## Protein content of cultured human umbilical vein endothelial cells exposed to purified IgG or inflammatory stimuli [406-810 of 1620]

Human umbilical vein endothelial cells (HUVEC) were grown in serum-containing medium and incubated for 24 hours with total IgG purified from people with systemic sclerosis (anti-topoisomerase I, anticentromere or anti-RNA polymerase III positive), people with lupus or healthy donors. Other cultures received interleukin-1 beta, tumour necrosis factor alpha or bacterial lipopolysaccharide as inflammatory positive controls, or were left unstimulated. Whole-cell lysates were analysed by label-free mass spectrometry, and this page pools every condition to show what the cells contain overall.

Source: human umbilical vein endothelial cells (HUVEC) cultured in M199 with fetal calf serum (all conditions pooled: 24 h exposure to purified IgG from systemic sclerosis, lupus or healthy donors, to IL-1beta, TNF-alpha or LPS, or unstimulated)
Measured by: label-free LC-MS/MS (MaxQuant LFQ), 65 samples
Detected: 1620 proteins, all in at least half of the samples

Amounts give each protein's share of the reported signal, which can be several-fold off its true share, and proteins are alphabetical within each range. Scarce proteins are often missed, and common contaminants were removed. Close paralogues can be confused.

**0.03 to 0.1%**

ACAP1
ACAT1
ACLY
ACTR1A
ADSS2
AHNAK2
ANXA3
ARF4
ATL3
ATP1A1
ATP2A2
ATP5PD
B2M
CAPRIN1
CBX3
CD44
CLIC4
CLTA
CNN2
COPA
COPB1
COPG1
CS
CTNNB1
DDOST
DDX3X
DDX3Y
DLD
ECI2
EEA1
EHD2
EIF2S2
EIF2S3/EIF2S3B
ELAVL1
ERP29
ESD
EWSR1
FABP5
FASN
FKBP3
FUBP1
G6PD
GRN
H4C1
HADHA
HEXB
HK1
HNRNPA0
HSPA4
HSPH1
IDH1
IMPDH2
IQGAP1
ITGA5
KHDRBS1
KHSRP
LMAN2
LRRC59
MAP1B
MYL12A/MYL12B
MYOF
NANS
NES
NUDC
PAICS
PDLIM1
PDLIM5
PLIN3
PLP2
PRDX4
PRPF19
PRXL2A
PSMA6
PSMD2
PTPN1
RAB14
RAB2A
RAB5A
RAB5B
RAB5C
RCN3
RPL13
RPL21
RPL27A
RPL35A
RPS24
RPS4Y1
SEC61A1/SEC61A2
SEPTIN11
SEPTIN2
SNRPD1
SNRPF
SPTBN1
SRP14
SRSF7
SSBP1
SWAP70
TPT1
TRIM28
U2AF2
UQCRC1
VAMP5
VTA1
WARS1
YBX1
YBX3

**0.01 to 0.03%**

ABCE1
ACADVL
ACO2
ACOT7
ACSL4
ACTR1B
ADH5
AHCY
AK1
AKR1B1
ALDH1B1
ALDH2
ANP32A
ANXA11
ANXA4
ANXA7
AP1B1
AP2B1
AP2M1
APEX1
APRT
ARF3/ARF1
ARF5
ATOX1
ATP5F1C
ATP5F1D
ATP5PO
BAX
BOLA2
BZW1
BZW2
C1QBP
CACYBP
CAND1
CAPNS1
CAPZA2
CAST
CAT
CD151
CDV3
CHCHD3
CHMP4B
CLTB
CNBP
CNPY2
COLGALT1
COMT
COX5B
CPT1A
CRYZ
CSE1L
CTNND1
CTSA
CYB5B
CYCS
DAD1
DARS1
DBNL
DCTN1
DCTN2
DDAH1
DDAH2
DDB1
DDX17
DDX5
DDX6
DHX9
DLST
DNAJC3
DPP3
DTYMK
DYNC1I2
DYNLL1/DYNLL2
DYNLRB1/DYNLRB2
ECE1
ECHS1
EDF1
EDIL3
EFHD2
EHD1
EIF3B
EIF3E
EIF3G
EIF3H
EIF3I
EIF3L
EIF3M
EIF4A3
EIF4B
EIF4G1
ELOC
EPB41L3
EPRS1
ERH
ERLIN1
ERLIN2
ERO1A
ERP44
ESAM
ESYT1
ETFA
ETFB
FBLIM1
FH
FHL2
FKBP4
FUBP3
GARS1
GBE1
GLG1
GLOD4
GLS
GPI
GSN
GSPT1
GSR
H1-0
H3C1/H3C15/H3-4/…
HADHB
HARS1
HDGF
HDLBP
HLA-A
HMGN1
HMOX1
HNRNPUL1
HNRNPUL2
HPRT1
HSD17B4
IARS1
IDH2
IFI16
IGF2BP3
IKBIP
ILF2
ILF3
ILK
IPO5
IPO7
ITGA2
KARS1
KIF5B
KTN1
LAP3
LGALS3
LIMA1
LIMS1
LMAN1
LTA4H
MACF1
MAPK1
MAPRE1
MAT2A
MAT2B
MATR3
MBOAT7
MESD
MGST1
MTCH2
MTDH
MTHFD1
NAP1L4
NARS1
NASP
NCEH1
NEDD8
NIBAN2
NPC2
NPM3
NSFL1C
NT5E
NUCB1
NUCB2
NUCKS1
OLA1
P4HA1
PAFAH1B1
PAK2
PALMD
PAPSS2
PCMT1
PDAP1
PDCD5
PDCD6IP
PDLIM7
PECAM1
PFDN1
PGM2
PIR
PODXL
PPP1CA
PPP2CA
PRDX3
PRKAR1A
PRKDC
PRMT1
PSMA1
PSMA7
PSMB1
PSMB3
PSMC2
PSMC5
PSMD1
PSMD11
PSMD13
PSMD3
PSMD4
PSMD6
PSMD7
PSME1
PSPC1
PTGR1
RAD23B
RALY
RANGAP1
RARS1
RBBP4
RBBP7
RBFOX1/RBFOX2
RCN2
REEP5
RPL13A/RPL13AP3
RPL27
RPL3
RPL36A
RPL4
RPL7A
RPS13
RPS26/RPS26P11
RPS6
RRAS
RRAS2
RTCB
RUVBL1
RUVBL2
SAFB
SAFB2
SARNP
SART1
SBDS
SCARB2
SEC13
SEC22B
SEC23A
SEC31A
SERPINB6
SERPINE1
SF3B3
SH3GL1
SHMT2
SLC16A1
SNAP23
SNRPD3
SNX3
SQSTM1
SRI
SRP68
SRP72
SRSF1
SRSF2
SRSF4
SRSF6
SSB
SSR3
ST13/ST13P5/ST13P4
STOML2
STRAP
STT3A
SUGT1
SULT1B1
SURF4
TARDBP
TBCB
TFG
TJP1
TJP2
TMED2
TMOD3
TMPO
TMX1
TNPO1
TOP1
TRA2B
TWF1
TXNDC17
TXNL1
TXNRD1
UBE2V1
UGDH
UGP2
UQCRC2
UQCRFS1/UQCRFS1P1
USP14
VAPA
VASP
VDAC3
VPS29
VPS35
ZNF185